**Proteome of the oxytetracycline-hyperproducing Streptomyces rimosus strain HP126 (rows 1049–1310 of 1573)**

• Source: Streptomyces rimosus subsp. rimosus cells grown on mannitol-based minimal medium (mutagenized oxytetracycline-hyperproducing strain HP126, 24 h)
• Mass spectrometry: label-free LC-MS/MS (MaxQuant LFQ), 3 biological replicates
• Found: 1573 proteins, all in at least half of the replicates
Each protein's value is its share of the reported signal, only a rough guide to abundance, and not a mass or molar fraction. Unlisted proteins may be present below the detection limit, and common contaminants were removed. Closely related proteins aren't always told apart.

rank	id	protein	abundance (ppm)
1049	SRIMR7_05640	GAF domain protein	63
1050	SRIMR7_24950	Acyl-CoA dehydrogenase	63
1051	SRIMR7_20780	Carbon monoxide dehydrogenase subunit G (CoxG)	63
1052	SRIMR7_16025	Molecular chaperone Hsp90	63
1053	SRIMR7_01725	Cholesterol oxidase precursor	62
1054	SRIMR7_04825	Lysylphosphatidylglycerol biosynthesis bifunctional protein LysX	61
1055	SRIMR7_24110	Mannosylglycerate hydrolase	61
1056	SRIMR7_34595	Riboflavin synthase	61
1057	SRIMR7_30910	Disulfide bond formation protein D precursor	61
1058	SRIMR7_29955	4-carboxy-2-hydroxymuconate-6-semialdehyde dehydrogenase	61
1059	SRIMR7_12960	Uncharacterized protein	61
1060	SRIMR7_10690	CobQ/CobB/MinD/ParA nucleotide binding domain protein	61
1061	SRIMR7_06445	putative quinol monooxygenase YgiN	61
1062	SRIMR7_27590	Zinc uptake regulation protein	61
1063	SRIMR7_11920	Glycine cleavage system H protein	61
1064	SRIMR7_07590	ATP-dependent Clp protease ATP-binding subunit ClpC	61
1065	SRIMR7_01140	Glyoxalase-like domain protein	60
1066	SRIMR7_20935	5-aminovalerate aminotransferase DavT	60
1067	SRIMR7_23205	ATP-dependent DNA helicase RecQ	60
1068	SRIMR7_15750	Formyltetrahydrofolate deformylase	60
1069	SRIMR7_34430	Coenzyme A biosynthesis bifunctional protein CoaBC	60
1070	SRIMR7_16215	Trehalose-phosphate phosphatase	59
1071	SRIMR7_17080	Glyoxalase-like domain protein	59
1072	SRIMR7_24375	putative ABC transporter ATP-binding protein	59
1073	SRIMR7_35415	Tropinesterase	59
1074	SRIMR7_22535	tRNA threonylcarbamoyladenosine biosynthesis protein TsaE	59
1075	SRIMR7_39305	Polyketide cyclase / dehydrase and lipid transport	59
1076	SRIMR7_31080	Aminopeptidase N	59
1077	SRIMR7_16585	putative ABC transporter ATP-binding protein	58
1078	SRIMR7_10645	Thermophilic serine proteinase precursor	58
1079	SRIMR7_34250	Bifunctional (p)ppGpp synthase/hydrolase relA	58
1080	SRIMR7_20330	Putative DNA ligase-like protein	58
1081	SRIMR7_05300	2-deoxy-scyllo-inosamine dehydrogenase	57
1082	SRIMR7_39445	SGNH hydrolase-type esterase domain-containing protein	57
1083	SRIMR7_05710	VCBS repeat-containing protein	57
1084	SRIMR7_39430	Aminoglycoside 3-phosphotransferase	57
1085	SRIMR7_34945	putative siderophore biosynthesis protein SbnA	57
1086	SRIMR7_27060	ATP-dependent Clp protease ATP-binding subunit ClpX	57
1087	SRIMR7_33130	L-arabinolactonase	57
1088	SRIMR7_02455	Kynurenine formamidase	57
1089	SRIMR7_12615	Threonylcarbamoyl-AMP synthase	56
1090	SRIMR7_05065	DUF4239 domain-containing protein	56
1091	SRIMR7_26275	Acetyl-/propionyl-coenzyme A carboxylase alpha chain	56
1092	SRIMR7_06685	PASTA domain protein	56
1093	SRIMR7_23955	Sulfide dehydrogenase [flavocytochrome c] flavoprotein chain precursor	56
1094	SRIMR7_01770	Phenolphthiocerol synthesis polyketide synthase type I Pks15/1	56
1095	SRIMR7_31410	Sporulation transcription regulator WhiA	56
1096	SRIMR7_37690	Alpha/beta hydrolase family protein	56
1097	SRIMR7_40010	Tyrocidine synthase 3	56
1098	SRIMR7_21570	Alpha,alpha-trehalose phosphorylase	55
1099	SRIMR7_36835	Formate dehydrogenase-O major subunit precursor	55
1100	SRIMR7_27240	Phosphoglycerate mutase	55
1101	SRIMR7_27855	Cupin	55
1102	SRIMR7_10015	DNA gyrase subunit A	55
1103	SRIMR7_39365	2-aminoadipate transaminase	55
1104	SRIMR7_16365	2-C-methyl-D-erythritol 2,4-cyclodiphosphate synthase	55
1105	SRIMR7_08450	Bifunctional protein HldE	55
1106	SRIMR7_28165	2-(hydroxymethyl)glutarate dehydrogenase	54
1107	SRIMR7_12730	D-alanine--poly(phosphoribitol) ligase subunit 2	54
1108	SRIMR7_40015	peptide synthase	54
1109	SRIMR7_36905	Sorbitol dehydrogenase	54
1110	SRIMR7_08800	D-xylose-binding periplasmic protein precursor	54
1111	SRIMR7_30870	phosphoribosyl-AMP cyclohydrolase	54
1112	SRIMR7_13920	Prolyl tripeptidyl peptidase precursor	54
1113	SRIMR7_24835	Imidazolonepropionase	54
1114	SRIMR7_18800	Long-chain-fatty-acid--CoA ligase	54
1115	SRIMR7_36165	HTH-type transcriptional regulator NmtR	53
1116	SRIMR7_38510	Glycine betaine transport ATP-binding protein OpuAA	53
1117	SRIMR7_34950	Glucitol operon repressor	53
1118	SRIMR7_25315	Class I SAM-dependent methyltransferase	53
1119	SRIMR7_12685	DUF262 domain-containing protein	53
1120	SRIMR7_14655	Histidine ammonia-lyase	53
1121	SRIMR7_07730	KHG/KDPG aldolase	53
1122	SRIMR7_34075	D-alanine aminotransferase	52
1123	SRIMR7_27605	High-affinity zinc uptake system binding-protein ZnuA precursor	52
1124	SRIMR7_35320	DinB superfamily protein	52
1125	SRIMR7_16515	Glyoxalase-like domain protein	52
1126	SRIMR7_21060	Nucleoid-associated protein Lsr2	52
1127	SRIMR7_41790	5-deoxynucleotidase YfbR	52
1128	SRIMR7_20200	Helix-turn-helix domain protein	52
1129	SRIMR7_37945	ATP-binding protein	52
1130	SRIMR7_40030	Tyrocidine synthase 1	52
1131	SRIMR7_00835	D-alanyl-D-alanine carboxypeptidase precursor	51
1132	SRIMR7_17040	DUF4232 domain-containing protein	51
1133	SRIMR7_14755	HTH-type transcriptional repressor KstR2	51
1134	SRIMR7_14470	D-threonine aldolase	51
1135	SRIMR7_06550	Acetyltransferase (GNAT) family protein	51
1136	SRIMR7_26635	Roadblock/LC7 domain protein	50
1137	SRIMR7_12760	Steroid C26-monooxygenase	50
1138	SRIMR7_01815	Phenyloxazoline synthase MbtB	50
1139	SRIMR7_13590	NADH pyrophosphatase	50
1140	SRIMR7_20865	ATPase AAA-type core domain-containing protein	50
1141	SRIMR7_24615	DUF501 domain-containing protein	50
1142	SRIMR7_17670	Small secreted protein	50
1143	SRIMR7_25340	Serine/threonine-protein kinase PrkC	50
1144	SRIMR7_21700	Thiol:disulfide interchange protein CycY precursor	50
1145	SRIMR7_22640	3-oxoacyl-[acyl-carrier-protein] reductase FabG	50
1146	SRIMR7_23885	Glucitol operon repressor	49
1147	SRIMR7_11075	Signal peptidase I	49
1148	SRIMR7_05805	15-cis-phytoene desaturase	49
1149	SRIMR7_20185	Thiol-disulfide oxidoreductase YkuV	49
1150	SRIMR7_05655	Roadblock/LC7 domain protein	49
1151	SRIMR7_07695	D-ribose transporter subunit RbsB	48
1152	SRIMR7_30785	Imidazoleglycerol-phosphate dehydratase	48
1153	SRIMR7_20465	Sensor histidine kinase DesK	48
1154	SRIMR7_36610	Elongation factor Tu	48
1155	SRIMR7_06975	metal-dependent hydrolase	48
1156	SRIMR7_14525	Spermatogenesis-associated protein 20-like TRX domain-containing protein	48
1157	SRIMR7_13040	Glutamine-binding periplasmic protein precursor	48
1158	SRIMR7_36045	D-alanine--D-alanine ligase B	48
1159	SRIMR7_01685	Crotonyl-CoA reductase	48
1160	SRIMR7_04285	6-phosphogluconolactonase	48
1161	SRIMR7_30875	Anthranilate synthase component 1	48
1162	SRIMR7_28180	3-oxoacyl-[acyl-carrier-protein] synthase 3	47
1163	SRIMR7_33975	Methionine import ATP-binding protein MetN	47
1164	SRIMR7_10475	Phosphoserine phosphatase RsbU	47
1165	SRIMR7_27985	Putative thioredoxin-2	47
1166	SRIMR7_42450	hypothetical protein	47
1167	SRIMR7_19690	Ribosomal RNA small subunit methyltransferase G	47
1168	SRIMR7_07230	Methylmalonyl-CoA mutase	47
1169	SRIMR7_30400	1-acyl-sn-glycerol-3-phosphate acyltransferase	47
1170	SRIMR7_27930	Xylulose kinase	47
1171	SRIMR7_33330	Oxygen-dependent choline dehydrogenase	46
1172	SRIMR7_20785	Aldose 1-epimerase	46
1173	SRIMR7_12645	Homoserine kinase	46
1174	SRIMR7_12715	Methoxymalonate biosynthesis protein	46
1175	SRIMR7_12705	Linear gramicidin synthase subunit D	46
1176	SRIMR7_10270	Aromatic ring-opening dioxygenase LigB	46
1177	SRIMR7_05630	Putative oxidoreductase YteT precursor	46
1178	SRIMR7_27695	putative ABC transporter-binding protein precursor	46
1179	SRIMR7_12680	Uncharacterized protein	46
1180	SRIMR7_31880	putative ABC transporter ATP-binding protein YheS	46
1181	SRIMR7_07780	Acetate operon repressor	46
1182	SRIMR7_09785	putative RNA methyltransferase	46
1183	SRIMR7_04880	Cytochrome P450 107B1	45
1184	SRIMR7_32160	3-methyladenine DNA glycosylase	45
1185	SRIMR7_17840	Arsenical pump-driving ATPase	45
1186	SRIMR7_25345	Serine/threonine-protein kinase PrkC	45
1187	SRIMR7_12490	hypothetical protein	44
1188	SRIMR7_09820	Trk system potassium uptake protein TrkA	44
1189	SRIMR7_20720	Putative heat shock protein HspR	44
1190	SRIMR7_09935	Ferrochelatase	44
1191	SRIMR7_31775	Diaminobutyrate--2-oxoglutarate transaminase	44
1192	SRIMR7_04920	Oligopeptide-binding protein AppA precursor	44
1193	SRIMR7_32020	protease TldD	44
1194	SRIMR7_40035	Carrier domain-containing protein	44
1195	SRIMR7_36930	3-oxoacyl-(acyl carrier protein) synthase III	44
1196	SRIMR7_08650	peptidyl-tRNA hydrolase	44
1197	SRIMR7_12890	Putative restriction endonuclease domain-containing protein	43
1198	SRIMR7_22655	Transcriptional regulator WhiD	43
1199	SRIMR7_04240	DNA alkylation repair enzyme	43
1200	SRIMR7_04835	Putative 2-hydroxyacid dehydrogenase YoaD	43
1201	SRIMR7_30315	Uncharacterized protein	43
1202	SRIMR7_16225	Multiple sugar-binding protein precursor	43
1203	SRIMR7_13900	Peptidoglycan binding domain-containing protein	42
1204	SRIMR7_07220	HTH-type transcriptional repressor KstR2	42
1205	SRIMR7_33345	putative glycerol uptake facilitator protein	42
1206	SRIMR7_11905	Uncharacterized protein	42
1207	SRIMR7_08175	Putative DNA ligase-like protein	42
1208	SRIMR7_14575	putative HTH-type transcriptional regulator YusO	42
1209	SRIMR7_11535	putative propionyl-CoA carboxylase beta chain 5	42
1210	SRIMR7_33595	Aquaporin Z 2	42
1211	SRIMR7_32880	putative enoyl-CoA hydratase 1	42
1212	SRIMR7_16330	Trehalose import ATP-binding protein SugC	41
1213	SRIMR7_12445	Large Ala/Glu-rich protein	41
1214	SRIMR7_01735	Erythronolide synthase, modules 1 and 2	41
1215	SRIMR7_18470	Stress responsive A/B Barrel Domain protein	41
1216	SRIMR7_13510	NAD dependent epimerase/dehydratase family protein	41
1217	SRIMR7_26305	Guanidinobutyrase	41
1218	SRIMR7_31920	Alkaline shock response membrane anchor protein AmaP	41
1219	SRIMR7_04365	Alpha-ketoglutarate-dependent taurine dioxygenase	41
1220	SRIMR7_07140	Prolyl oligopeptidase family protein	41
1221	SRIMR7_30780	Histidinol-phosphate aminotransferase	41
1222	SRIMR7_06950	Dibenzothiophene desulfurization enzyme C	40
1223	SRIMR7_11740	DUF4235 domain-containing protein	40
1224	SRIMR7_07080	Arginase	40
1225	SRIMR7_24820	Urocanate hydratase	40
1226	SRIMR7_18220	Alanine--tRNA ligase	40
1227	SRIMR7_16760	Transcriptional regulator ClgR	40
1228	SRIMR7_33505	Vibriobactin utilization protein ViuB	40
1229	SRIMR7_16375	RNA polymerase-binding transcription factor CarD	40
1230	SRIMR7_14870	Adenine deaminase	39
1231	SRIMR7_15435	Integral membrane protein	39
1232	SRIMR7_32255	Inorganic polyphosphate/ATP-NAD kinase	39
1233	SRIMR7_26555	Secreted protein	39
1234	SRIMR7_19700	Membrane protein insertase YidC	39
1235	SRIMR7_24535	Transcription-repair-coupling factor	39
1236	SRIMR7_21420	Helix-turn-helix domain protein	39
1237	SRIMR7_19630	CCA-adding enzyme	39
1238	SRIMR7_31150	Proofreading thioesterase EntH	39
1239	SRIMR7_11915	Aminomethyltransferase	38
1240	SRIMR7_06025	Putative acyltransferase	38
1241	SRIMR7_36800	D-alanyl-D-alanine-carboxypeptidase/endopeptidase AmpH precursor	38
1242	SRIMR7_34410	orotidine 5-phosphate decarboxylase	38
1243	SRIMR7_31355	putative metabolite transport protein CsbC	38
1244	SRIMR7_11595	Putative restriction endonuclease domain-containing protein	38
1245	SRIMR7_15820	Pyridoxine/pyridoxamine 5-phosphate oxidase	38
1246	SRIMR7_20015	Molybdopterin molybdenumtransferase	38
1247	SRIMR7_26715	FHA domain protein	38
1248	SRIMR7_29970	8-demethylnovobiocic acid synthase	37
1249	SRIMR7_01290	EPTC-inducible aldehyde dehydrogenase	37
1250	SRIMR7_21985	NADH-quinone oxidoreductase subunit N	37
1251	SRIMR7_29745	Copper resistance protein A precursor	37
1252	SRIMR7_09955	DUF3071 domain-containing protein	37
1253	SRIMR7_14665	2,3-dehydroadipyl-CoA hydratase	37
1254	SRIMR7_32495	Polyketide cyclase / dehydrase and lipid transport	37
1255	SRIMR7_32390	prephenate dehydrogenase	37
1256	SRIMR7_05930	S1 motif domain-containing protein	37
1257	SRIMR7_12380	Thiamine-binding protein domain-containing protein	37
1258	SRIMR7_32965	putative Nudix hydrolase YfcD	37
1259	SRIMR7_14010	Oligopeptide transport ATP-binding protein OppD	37
1260	SRIMR7_25030	N-acetylmuramoyl-L-alanine amidase	36
1261	SRIMR7_10455	cytoskeletal protein RodZ	36
1262	SRIMR7_25980	Endoglucanase A precursor	36
1263	SRIMR7_26325	Uncharacterized protein	36
1264	SRIMR7_32360	Ribosomal large subunit pseudouridine synthase B	36
1265	SRIMR7_38450	Uncharacterized protein	35
1266	SRIMR7_31155	Formate dehydrogenase H	35
1267	SRIMR7_18445	Sec-independent protein translocase protein TatA	35
1268	SRIMR7_09425	von Willebrand factor type A domain protein	35
1269	SRIMR7_30410	Transcriptional regulatory protein DegU	35
1270	SRIMR7_35240	Zinc-type alcohol dehydrogenase-like protein	35
1271	SRIMR7_11550	2-isopropylmalate synthase	35
1272	SRIMR7_32805	Homogentisate 1,2-dioxygenase	35
1273	SRIMR7_16685	FMN-dependent NADPH-azoreductase	35
1274	SRIMR7_12420	Peptidase propeptide and YPEB domain protein	35
1275	SRIMR7_09440	Isochorismatase	35
1276	SRIMR7_20700	succinate dehydrogenase/fumarate reductase iron-sulfur subunit	34
1277	SRIMR7_35575	Protein involved in sporulation	34
1278	SRIMR7_36110	3-oxoacyl-[acyl-carrier-protein] reductase FabG	34
1279	SRIMR7_23430	putative HTH-type transcriptional regulator YegW	34
1280	SRIMR7_27150	Radical SAM superfamily protein	34
1281	SRIMR7_42555	Trypsin	34
1282	SRIMR7_35920	Branched-chain amino acid aminotransferase	34
1283	SRIMR7_40660	FAD-dependent urate hydroxylase	34
1284	SRIMR7_26570	Rod shape-determining protein MreB	33
1285	SRIMR7_30915	Prolipoprotein diacylglyceryl transferase	33
1286	SRIMR7_12145	General stress protein 69	33
1287	SRIMR7_14155	exodeoxyribonuclease VII small subunit	33
1288	SRIMR7_20385	Helix-turn-helix protein	33
1289	SRIMR7_17755	Lipoprotein	33
1290	SRIMR7_37920	transcriptional regulator BetI	33
1291	SRIMR7_35245	Pectin degradation repressor protein KdgR	33
1292	SRIMR7_40705	WXG domain conatining protein	33
1293	SRIMR7_07445	3-oxoacyl-[acyl-carrier-protein] reductase FabG1	33
1294	SRIMR7_25720	O-phosphoserine sulfhydrylase	33
1295	SRIMR7_17515	Enamine/imine deaminase	33
1296	SRIMR7_07795	Malate synthase	33
1297	SRIMR7_27030	Arsenate reductase	33
1298	SRIMR7_26890	allantoicase	32
1299	SRIMR7_41495	Dimodular nonribosomal peptide synthase	32
1300	SRIMR7_03950	Helix-turn-helix domain protein	32
1301	SRIMR7_25365	Cell division ATP-binding protein FtsE	32
1302	SRIMR7_08440	D-inositol 3-phosphate glycosyltransferase	32
1303	SRIMR7_11100	Ribosome maturation factor RimM	32
1304	SRIMR7_23100	putative monoacyl phosphatidylinositol tetramannoside-binding protein LpqW precursor	32
1305	SRIMR7_15430	Phosphoribosylglycinamide formyltransferase	32
1306	SRIMR7_38225	maltose ABC transporter periplasmic protein	32
1307	SRIMR7_24980	putative acyl-CoA thioester hydrolase	32
1308	SRIMR7_13770	Flagellum site-determining protein YlxH	32
1309	SRIMR7_16050	1,4-dihydroxy-6-naphtoate synthase	32
1310	SRIMR7_32705	ATPase family associated with various cellular activities (AAA)	32